## Mus musculus Serine/arginine repetitive matrix protein 1 (Srrm1) (entries 1 to 267 of 535)

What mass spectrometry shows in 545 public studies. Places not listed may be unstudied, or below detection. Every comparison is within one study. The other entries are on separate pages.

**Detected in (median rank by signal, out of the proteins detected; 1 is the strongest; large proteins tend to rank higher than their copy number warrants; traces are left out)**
lineage-negative bone marrow cells: #260 of 4000 (1 study)
KP-1 cells: #340 of 3600 (1 study)
embryo head: #520 of 7400 (1 study)
spinal cord macrophages: #760 of 8400 (1 study)
induced regulatory T cells: #570 of 3800 (1 study)
J774A.1 cells: #770 of 5900 (1 study)
round spermatids: #780 of 6100 (2 studies, 730 to 830)
blood progenitor cells: #940 of 8300 (1 study)
preCFU-E bone marrow progenitors: #700 of 4400 (1 study)
KPK cells: #680 of 3700 (1 study)
marginal zone B cells: #790 of 4900 (1 study)
splenic marginal zone B cells: #790 of 4900 (1 study)
lymph node T cells: #960 of 7000 (1 study)
preMegE bone marrow progenitors: #770 of 4200 (1 study)
natural killer cells: #830 of 4600 (1 study)
naive CD8+ T cells: #840 of 4700 (2 studies, 740 to 940)
neocortex: #890 of 5100 (1 study)
colon epithelium (Mus musculus with Citrobacter rodentium): #990 of 6300 (1 study)
Neuro-2a cells: #1000 of 6900 (3 studies, 590 to 1400)
CGR8 cells: #990 of 6000 (1 study)
lung tumor-derived cells: #550 of 1800 (1 study)
Th17 cells: #880 of 4600 (2 studies, 700 to 1000)
T cells: #920 of 5100 (4 studies, 610 to 1700)
MH22a cells: #1000 of 6300 (1 study)
IMG microglial cells: #1100 of 7700 (2 studies, 1100 to 1200)
CD8+ T cells: #1100 of 6500 (15 studies, middle half 880 to 1300)
cortical GFP-negative cells: #850 of 3900 (2 studies, 670 to 1000)
cytotoxic T cells: #1100 of 6600 (5 studies, 840 to 1200)
pluripotent stem cells: #1100 of 7000 (1 study)
lung adenocarcinoma cells: #1000 of 5500 (1 study)
B cells: #1100 of 6000 (3 studies, 670 to 1600)
Th2 cells: #1200 of 7200 (2 studies, 940 to 1500)
macrophages: #1100 of 5500 (2 studies, 950 to 1200)
somites: #1300 of 7500 (1 study)
head: #1100 of 5800 (1 study)
Pfa1 cells: #940 of 4100 (1 study)
embryonic stem cells: #1100 of 4900 (26 studies, middle half 830 to 1400)
BV-2 cells: #1200 of 6000 (5 studies, 1100 to 3900)
anterior presomitic mesoderm: #1300 of 7500 (1 study)
posterior presomitic mesoderm: #1300 of 7400 (1 study)
spermatocytes: #1300 of 7000 (1 study)
spermatogonia: #1200 of 5900 (2 studies)
gastruloids: #1100 of 5000 (1 study)
hippocampal neurons: #1400 of 8000 (1 study)
activated splenocytes: #1100 of 5000 (1 study)
RAW264.7 cells: #1100 of 4900 (5 studies, 940 to 1800)
activated B cells: #1400 of 7800 (2 studies, 1000 to 1800)
CLU177 cells: #1000 of 4100 (1 study)
CD4+ T cells: #1300 of 6100 (9 studies, middle half 800 to 1600)
cone photoreceptors: #560 of 1100 (1 study)
pancreatic cancer cells: #1400 of 7100 (1 study)
LLC cells: #1300 of 5500 (1 study)
intestinal organoids: #1200 of 4600 (3 studies, 1000 to 2200)
Hepa 1-6 cells: #1400 of 6100 (2 studies, 1000 to 1700)
spleen T cells: #1000 of 3300 (1 study)
liver sinusoidal endothelial cells: #1400 of 6500 (1 study)
Ba/F3 cells: #1200 of 4900 (3 studies, 1100 to 1500)
neural retina: #1400 of 6200 (2 studies)
fibroblasts: #1400 of 6400 (2 studies, 1200 to 1700)
bone marrow pro/pre-B cells: #1200 of 4200 (1 study)
blood myeloid cells: #1400 of 6000 (1 study)
leukemia stem cells: #1400 of 6100 (2 studies, 830 to 2000)
BMA3.1A7 cells: #1400 of 5500 (1 study)
AML12 cells: #1200 of 4100 (3 studies, 810 to 1500)
intestine: #1600 of 7600 (3 studies, 810 to 2900)
immortalized macrophages: #1300 of 4900 (1 study)
Paneth cells: #1300 of 4600 (1 study)
spleen B cells: #1500 of 5900 (2 studies, 1300 to 1600)
thymus: #1700 of 7900 (2 studies, 1100 to 2300)
embryonic cerebral cortex: #1500 of 6200 (2 studies, 1400 to 1600)
neural stem cells: #1200 of 4000 (3 studies, 520 to 1600)
spleen: #1600 of 7000 (10 studies, middle half 1200 to 2100)
Hoxb8 progenitor cells: #1300 of 4800 (1 study)
bone marrow neutrophils: #1200 of 4000 (3 studies, 1100 to 2300)
Paneth cells (Mus musculus with Salmonella enterica): #1300 of 4600 (1 study)
LM3 cells: #1500 of 5800 (1 study)
mammary tumor cells: #1000 of 2800 (2 studies, 750 to 1300)
Hoxb8-FL cells: #1000 of 2600 (1 study)
tenocytes: #1600 of 6200 (1 study)
osteoclasts: #1200 of 3400 (1 study)
B16-F10 cells: #1800 of 7400 (1 study)
hepatocytes: #1700 of 6600 (3 studies, 950 to 1900)
RIL-175 cells: #900 of 1900 (1 study)
MEF cells: #1500 of 5100 (1 study)
glomerular endothelial cells: #1300 of 4000 (1 study)
naive CD4+ T cells: #1300 of 3800 (3 studies, 1100 to 2600)
MPC3 cells: #1100 of 2500 (1 study)
cortical neurons: #1600 of 5800 (6 studies, 1300 to 2200)
mIMCD-3 cells: #1500 of 5100 (2 studies, 590 to 2400)
lung tumor: #1500 of 5000 (2 studies, 750 to 2200)
Hoxb8-derived macrophages: #1400 of 4300 (1 study)
inhibitory forebrain neurons: #1300 of 3800 (1 study)
skeletal muscle: #1700 of 6500 (3 studies, 180 to 2000)
neural progenitor cells: #1000 of 2400 (3 studies, 650 to 1600)
C2C12 myoblasts: #900 of 1700 (1 study)
cancer-associated fibroblasts: #1600 of 5500 (1 study)
embryo: #1700 of 5700 (1 study)
pre-B cells: #1200 of 3000 (2 studies)
microglia: #1700 of 6000 (9 studies, middle half 760 to 2000)
blood basophils: #1300 of 3700 (1 study)
primary neurons: #2100 of 9200 (1 study)
NIH-3T3 cells: #1600 of 5300 (6 studies, 1000 to 2100)
muscle stem cells: #1700 of 5900 (2 studies, 1600 to 1800)
bone marrow monocytes: #1400 of 4100 (1 study)
blastocyst: #1500 of 4400 (3 studies, 730 to 2300)
AML cells: #1700 of 5600 (1 study)
mast cells: #1800 of 6600 (1 study)
dorsal root ganglion: #2000 of 7900 (3 studies, 420 to 2300)
muscle satellite cells: #1200 of 2700 (1 study)
paw skin: #1900 of 6900 (2 studies, 1000 to 2700)
calvarial osteoblasts: #1600 of 4800 (1 study)
forebrain: #2000 of 7600 (1 study)
embryonic fibroblasts: #1600 of 5000 (25 studies, middle half 1300 to 2600)
activated CD4+ T cells: #1600 of 4600 (2 studies, 1100 to 2000)
Pfa1 embryonic fibroblasts: #1000 of 1900 (1 study)
activated T cells: #1100 of 2300 (1 study)
retina: #1300 of 3100 (15 studies, middle half 1100 to 1600)
skin: #1700 of 5500 (2 studies)
small intestine: #1800 of 6000 (2 studies, 1600 to 2000)
colon epithelial cells: #1600 of 4700 (5 studies, 880 to 2500)
mesangial cells: #1400 of 3500 (1 study)
intestinal epithelial cells: #2000 of 7300 (1 study)
jejunum: #2000 of 6700 (2 studies)
colon crypt stem cells: #970 of 1600 (1 study)
astrocytes: #2000 of 6800 (2 studies, 1300 to 2700)
testis: #1900 of 5900 (7 studies, 1100 to 4100)
bone marrow-derived macrophages: #1900 of 6100 (9 studies, middle half 1600 to 2500)
LSK hematopoietic stem and progenitor cells: #980 of 1500 (1 study)
cortical projection neurons: #950 of 1400 (1 study)
bone marrow: #2200 of 7600 (2 studies, 1400 to 3000)
tail tendon: #1200 of 2300 (1 study)
primary myoblasts: #1800 of 5000 (2 studies, 1300 to 2300)
colon absorptive progenitor cells: #1100 of 1600 (1 study)
alveolar type 2 cells: #1600 of 3700 (1 study)
neuroblastoma tumor: #2400 of 8200 (2 studies, 2100 to 2700)
hematopoietic progenitor cells: #2100 of 6600 (1 study)
splenic red pulp macrophages: #2100 of 6400 (1 study)
pancreatic islets: #2000 of 5900 (5 studies, 1200 to 4100)
E0771 cells: #2100 of 6000 (1 study)
bone marrow inflammatory monocytes: #2200 of 6700 (1 study)
B16 cells: #2000 of 5600 (1 study)
cardiac outflow tract: #2100 of 6200 (1 study)
C2C12 cells: #2100 of 6100 (2 studies, 1800 to 2400)
immortalized bone marrow-derived macrophages: #1800 of 4400 (5 studies, 990 to 2500)
pelvis: #2100 of 6100 (1 study)
N9 microglia: #2200 of 6300 (1 study)
pancreatic epithelial cells: #2000 of 5400 (1 study)
colon: #1900 of 4800 (7 studies, 1500 to 2500)
forearm bone: #2200 of 6400 (1 study)
cerebellum: #2200 of 6000 (7 studies, 500 to 2900)
femur: #2200 of 6200 (1 study)
lung: #2300 of 6600 (11 studies, middle half 1900 to 2700)
ovary: #2300 of 6900 (2 studies, 1800 to 2900)
colon (Mus musculus with Citrobacter rodentium): #2000 of 4700 (1 study)
kidney medullary cells: #1900 of 4200 (1 study)
lung neutrophils: #1800 of 4000 (2 studies, 1700 to 1900)
pancreas: #2500 of 7400 (2 studies, 2300 to 2800)
NCU10K cells: #1800 of 3600 (1 study)
kidney glomerulus: #2800 of 8800 (1 study)
synovial fluid cells: #1700 of 3100 (1 study)
γδT17 cells: #2300 of 6100 (1 study)
spinal cord neural stem cells: #2200 of 5400 (1 study)
cecum: #2000 of 4200 (1 study)
MutuDC cells: #2500 of 6400 (1 study)
lung fibroblasts: #2600 of 7100 (1 study)
cortical thymic epithelial cells: #1700 of 2900 (1 study)
brain endothelial cells: #2200 of 4900 (4 studies, 2000 to 2900)
cardiac endothelial cells: #1400 of 2100 (1 study)
forebrain excitatory neurons: #2100 of 4700 (1 study)
sciatic nerve: #2600 of 6700 (4 studies, 550 to 4000)
sublingual gland: #2000 of 3900 (1 study)
Y1 cells: #1800 of 3400 (1 study)
cultured microglia: #2600 of 7000 (1 study)
granulosa cells: #1800 of 3200 (1 study)
bEnd.3 cells: #2400 of 5300 (2 studies, 2300 to 2400)
fetal liver HSPCs: #2000 of 3800 (1 study)
small intestine epithelium: #2100 of 4200 (2 studies, 1700 to 2600)
Hoxb8-derived neutrophils: #2100 of 3900 (1 study)
cortical neurons (Mus musculus with West Nile virus): #2300 of 4800 (1 study)
gonadal white adipocytes: #2900 of 7600 (1 study)
T-cell blasts: #2200 of 4100 (1 study)
3T3-L1 adipocytes: #1800 of 3000 (1 study)
thalamus: #3200 of 8800 (1 study)
primary hepatocytes: #2400 of 4900 (2 studies, 1300 to 3400)
stomach: #3000 of 7700 (3 studies, 1900 to 4200)
pericytes: #2400 of 5000 (1 study)
iKras PDAC cells: #2400 of 5100 (1 study)
ileum: #2700 of 6100 (1 study)
kidney: #2600 of 5800 (16 studies, middle half 1900 to 3200)
liver: #2500 of 5400 (61 studies, middle half 2100 to 3000)
circle of Willis: #2200 of 4000 (1 study)
frontal cortex: #2500 of 5400 (2 studies, 2000 to 3100)
skin fibroblasts: #2500 of 5400 (1 study)
glomerulus: #2200 of 4200 (3 studies, 2200 to 2600)
morula: #2300 of 4300 (2 studies, 2100 to 2500)
preosteoclasts: #2600 of 5600 (1 study)
proximal colon: #2800 of 5900 (1 study)
cerebral cortex: #2900 of 6500 (8 studies, middle half 2600 to 3400)
NSC-34 cells: #2900 of 6300 (1 study)
reprogrammed hepatocytes: #2200 of 3800 (1 study)
distal colon: #2800 of 6000 (1 study)
thoracic aorta: #3300 of 7900 (1 study)
liver endothelial cells: #2400 of 4100 (1 study)
submandibular gland: #2300 of 3900 (1 study)
forepaw: #2200 of 3500 (1 study)
adipose tissue: #3100 of 6500 (1 study)
GT1-7 cells: #2300 of 3700 (1 study)
cortical astrocytes: #3100 of 6500 (1 study)
mixed forebrain culture: #2200 of 3300 (1 study)
spinal cord stem cell cultures: #2700 of 4900 (1 study)
dentate gyrus granule cell layer: #2400 of 3700 (1 study)
glomeruli: #3900 of 9700 (1 study)
hepatoma cells: #3700 of 8600 (1 study)
bone marrow-derived dendritic cells: #2200 of 3200 (1 study)
aorta: #2700 of 4800 (1 study)
hematopoietic stem cells: #2800 of 5100 (2 studies, 340 to 5300)
right ventricle: #2800 of 4900 (2 studies, 2000 to 3500)
heart: #2800 of 4900 (13 studies, middle half 2500 to 3100)
muscle: #2400 of 3500 (2 studies)
C2C12 myotubes: #2500 of 3800 (3 studies, 1500 to 2900)
striatum: #3500 of 7200 (4 studies, 3300 to 4800)
nucleus pulposus: #2700 of 4300 (1 study)
prefrontal cortex: #3000 of 5100 (3 studies, 2700 to 3400)
peritoneal macrophages: #3500 of 6800 (1 study)
mini-oocytes: #3300 of 6000 (1 study)
peritoneal exudate cells: #2900 of 4700 (1 study)
cultured hippocampal neurons: #2800 of 4400 (1 study)
hippocampus: #3100 of 5200 (15 studies, middle half 2900 to 3900)
soleus muscle: #3000 of 5000 (2 studies, 2800 to 3300)
mammary xenograft tumor (Homo sapiens with Mus musculus): #3900 of 8100 (1 study)
podocytes: #3200 of 5500 (2 studies, 1500 to 5000)
small cell lung cancer cells: #3400 of 5700 (1 study)
late 2-cell embryo: #3200 of 5200 (2 studies, 3100 to 3300)
brain: #3500 of 6300 (22 studies, middle half 2500 to 4200)
large intestine: #3900 of 7300 (1 study)
visceral adipose tissue: #3600 of 6300 (2 studies, 2200 to 5000)
epididymal white adipose tissue: #3500 of 6100 (2 studies, 2700 to 4400)
late 1-cell embryo: #3300 of 5200 (2 studies, 3100 to 3500)
peritoneal mast cells: #3200 of 4700 (1 study)
brown adipose tissue: #3700 of 6100 (3 studies, 2400 to 4200)
subcutaneous white adipose tissue: #4000 of 7100 (2 studies, 3900 to 4100)
gonadal adipose tissue: #4000 of 6400 (1 study)
subcutaneous adipose tissue: #3900 of 6200 (2 studies, 2500 to 5400)
kidney tubules: #4300 of 6600 (1 study)
MIN6 cells: #4900 of 8300 (1 study)
ML-1 cells: #4700 of 7000 (1 study)

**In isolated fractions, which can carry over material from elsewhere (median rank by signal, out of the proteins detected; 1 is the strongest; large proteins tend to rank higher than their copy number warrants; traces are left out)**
liver, pericentric heterochromatin: #140 of 2100 (1 study)
pachytene/diplotene/diakinesis spermatocytes, chromatin: #140 of 2000 (1 study)
embryonic stem cells, acid-extracted histones: #160 of 1200 (1 study)
embryonic stem cells, cell surface: #150 of 1000 (1 study)
liver, nucleus: #250 of 2800 (1 study)
pluripotent stem cells, chromatin: #390 of 5600 (1 study)
embryonic stem cells, chromatin: #300 of 3200 (5 studies, 120 to 420)
embryonic stem cells, nuclear extract: #300 of 3200 (2 studies, 230 to 380)
early differentiated embryonic stem cells, chromatin: #380 of 4200 (1 study)
embryonic stem cells, mitotic chromosomes: #340 of 3100 (1 study)
leptotene/zygotene spermatocytes, chromatin: #280 of 1700 (1 study)
brain, nucleus: #400 of 3100 (1 study)
forebrain excitatory neurons, nucleus: #340 of 2100 (1 study)
epiblast stem cells, chromatin: #510 of 4000 (1 study)
T-cell blasts, exosomes: #530 of 3100 (1 study)
liver, nuclear extract: #790 of 6500 (1 study)
bone marrow, cytoplasm: #850 of 7300 (1 study)
brain, pericentric heterochromatin: #580 of 2800 (1 study)
T-cell blasts, T-cell immunological synaptosomes: #660 of 3300 (1 study)
embryonic stem cells, nucleus: #860 of 5400 (2 studies, 840 to 890)
embryonic fibroblasts, chromatin gradient fraction 4: #520 of 1900 (1 study)